# Bacillus subtilis ribBA (Riboflavin biosynthesis protein RibBA)

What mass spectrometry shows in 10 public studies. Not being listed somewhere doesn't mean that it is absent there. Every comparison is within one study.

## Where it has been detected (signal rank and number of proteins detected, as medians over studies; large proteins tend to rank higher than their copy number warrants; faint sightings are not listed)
  pellicle biofilm — rank 330 of 2500 (1 study)
  spores — rank 400 of 1500 (2 studies, 390 to 410)
  cultured cells — rank 630 of 1700 (6 studies, 390 to 830)
  spores and germinating cells — rank 740 of 1500 (1 study)

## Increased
  Bacillus subtilis 168 cells grown in LB | transition phase vs late exponential phase, ymcA deletion | 2× (n=4)
  pellicle biofilm of Bacillus subtilis NCIB 3610 | 20 h vs 8 h of biofilm growth | 1.9× (n=3)

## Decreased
  Bacillus subtilis PY79 cells with stop codons in rsbRA and rsbS and deletion of other stressosome components | 3% ethanol (60 min) vs untreated, in rsbRA/rsbS stop-codon strain | 1.7× (n=3)
  Bacillus subtilis 168 cells grown in LB | ymcA deletion vs wild type, late exponential phase | 1.6× (n=4)
  Bacillus subtilis 168 cells grown in LB | ymcA deletion vs (p)ppGpp0 parent, late exponential phase | 1.8× (n=4)